**Leukocyte antigen CD37 (Cd37) in Mus musculus**

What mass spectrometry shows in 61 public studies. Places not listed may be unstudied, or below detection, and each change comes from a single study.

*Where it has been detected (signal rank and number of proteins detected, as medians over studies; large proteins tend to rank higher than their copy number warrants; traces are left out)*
- splenic marginal zone B cells  rank 6 of 4900 (1 study)
- marginal zone B cells  rank 6 of 4900 (1 study)
- blood myeloid cells  rank 360 of 6000 (1 study)
- spleen B cells  rank 700 of 5900 (2 studies, 240 to 1100)
- peritoneal exudate cells  rank 1100 of 4700 (1 study)
- activated B cells  rank 1500 of 7800 (2 studies, 1200 to 1700)
- B cells  rank 1300 of 6000 (3 studies, 1200 to 4600)
- peritoneal macrophages  rank 1900 of 6800 (1 study)
- peritoneal mast cells  rank 1900 of 4700 (1 study)
- spleen  rank 2600 of 7500 (9 studies, middle half 1300 to 2800)
- pre-B cells  rank 1700 of 3000 (2 studies, 1600 to 1800)
- γδT17 cells  rank 2500 of 6100 (1 study)
- bone marrow pro/pre-B cells  rank 2100 of 4200 (1 study)
- mast cells  rank 2600 of 6600 (1 study)
- fetal liver HSPCs  rank 2100 of 3800 (1 study)
- spinal cord macrophages  rank 3100 of 8400 (1 study)
- forearm bone  rank 2800 of 6400 (1 study)
- bone marrow neutrophils  rank 2200 of 3800 (2 studies, 2000 to 2500)
- femur  rank 2900 of 6200 (1 study)
- hematopoietic progenitor cells  rank 3000 of 6600 (1 study)
- synovial fluid cells  rank 2100 of 3100 (1 study)
- naive CD4+ T cells  rank 2500 of 4500 (1 study)
- splenic red pulp macrophages  rank 3100 of 6400 (1 study)
- pelvis  rank 3000 of 6100 (1 study)
- IMG microglial cells  rank 3400 of 7800 (2 studies, 2200 to 4700)
- CD8 T cells  rank 3200 of 6700 (3 studies, 2400 to 4700)
- calvaria  rank 2800 of 4600 (1 study)
- microglia  rank 3900 of 8500 (2 studies, 1600 to 6100)
- preosteoclasts  rank 3400 of 5600 (1 study)
- visceral adipose tissue  rank 4300 of 8700 (1 study)
- cytotoxic T cells  rank 3800 of 6600 (3 studies, 3500 to 4200)
- CD4+ T cells  rank 4200 of 7100 (5 studies, 3900 to 4900)
- Th2 cells  rank 4200 of 7100 (1 study)
- subcutaneous adipose tissue  rank 4700 of 8700 (1 study)
- bone marrow-derived macrophages  rank 4300 of 7200 (2 studies, 4100 to 4500)
- bone marrow inflammatory monocytes  rank 4500 of 6700 (1 study)
- T cells  rank 4700 of 7400 (1 study)
- lung  rank 5600 of 8500 (2 studies, 5300 to 5900)
- blood progenitor cells  rank 5600 of 8300 (1 study)

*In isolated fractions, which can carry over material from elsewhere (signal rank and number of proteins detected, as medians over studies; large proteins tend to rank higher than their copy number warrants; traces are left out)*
- M1 myeloid leukemia cells, cell surface  rank 52 of 800 (1 study)
- T-cell blasts, exosomes  rank 270 of 3100 (1 study)
- T-cell blasts, T-cell immunological synaptosomes  rank 310 of 3300 (1 study)
- cytotoxic T cells, extracellular vesicles  rank 220 of 1500 (1 study)
- RAW264.7 cells, exosomes  rank 190 of 790 (1 study)
- bone marrow, membranes  rank 2300 of 8500 (1 study)

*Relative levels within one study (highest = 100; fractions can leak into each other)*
- spleen 100

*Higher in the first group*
- B cells purified from lymph nodes of adult C57BL/6 mice | anti-CD40 (40 h) vs naive | 1.8x (n=3)
- cultured primary mouse mast cells | IL-4 vs untreated | 1.5x (n=4)
- cultured primary mouse mast cells | IgE and IL-4 vs untreated | 2.2x (n=4)
- cultured primary mouse mast cells | IL-4 and IL-33 vs untreated | 3.2x (n=4)
- cultured primary mouse mast cells | IgE, IL-4 and IL-33 vs untreated | 3.6x (n=4)
- spleen of C57BL/6J mice | 4 weeks vs 1 week of age | 3.7x (n=10)

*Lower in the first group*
- splenic follicular B cells from mice, sorted and activated in culture with anti-IgM and IL-4 for 24 h | Myc knockout vs control | 1.7x (n=3)
- B cells purified from lymph nodes of adult C57BL/6 mice | anti-IgM + anti-CD40 + IL-4 (40 h) vs naive | 2.5x (n=3)
- B cells purified from lymph nodes of adult C57BL/6 mice | anti-IgM + IL-4 (40 h) vs naive | 2.6x (n=3)
- in vitro activated cytotoxic T lymphocytes from mouse, maintained in IL-2 | cycloheximide vs none, during 4.5 h anti-CD3 restimulation, wild type | 1.8x (n=4)
- in vitro activated cytotoxic T lymphocytes from mouse, maintained in IL-2 | cycloheximide vs none, during 4.5 h anti-CD3 restimulation, Usp30 knockout | 2x (n=4)
- extracellular vesicles from J774 mouse macrophage cultures | Coxiella burnetii infection vs uninfected | 5.9x
- subcutaneous white adipose tissue of male C57BL/6J mice | cold (5 °C) vs thermoneutral (30 °C), 3 weeks | 1.9x (n=5)

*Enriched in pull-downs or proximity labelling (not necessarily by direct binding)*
- acyl-biotin exchange pull-downs from immortalized mouse bone marrow-derived macrophages | hydroxylamine-treated vs no-hydroxylamine control, untreated cells | quantified only in untreated HA+ (n=3)
- acyl-biotin exchange pull-downs from immortalized mouse bone marrow-derived macrophages | hydroxylamine-treated vs no-hydroxylamine control, LPS-stimulated cells | quantified only in LPS HA+ (n=3)

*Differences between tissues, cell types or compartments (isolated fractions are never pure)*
- Mus musculus | sorted mast cells vs total peritoneal exudate cells | 2x lower (n=6)
- Mus musculus T-cell blasts | TIS vs parental cell lysate | 110x higher (n=3)
- Mus musculus T-cell blasts | exosomes vs parental cell lysate | 190x higher (n=3)
- Mus musculus T-cell blasts | TIS vs parental cell lysate | 180x higher (n=3)
- Mus musculus T-cell blasts | exosomes vs parental cell lysate | 180x higher (n=3)
- Mus musculus | thymus vs spleen | quantified only in spleen (n=3)